**A0A287EWS1 Importin subunit alpha in Hordeum vulgare**

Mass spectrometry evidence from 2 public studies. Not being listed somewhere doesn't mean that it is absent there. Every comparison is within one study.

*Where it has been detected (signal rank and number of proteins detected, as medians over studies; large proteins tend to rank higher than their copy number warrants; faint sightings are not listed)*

- root — #240 of 1900 (1 study)
- shoot — #270 of 1800 (1 study)
- root tip — #1300 of 3900 (1 study)

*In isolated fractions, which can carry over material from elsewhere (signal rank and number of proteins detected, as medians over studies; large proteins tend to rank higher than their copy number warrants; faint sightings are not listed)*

- root tip, chromosomes — #620 of 3400 (1 study)
- root tip, chromosome-depleted fraction — #1100 of 4200 (1 study)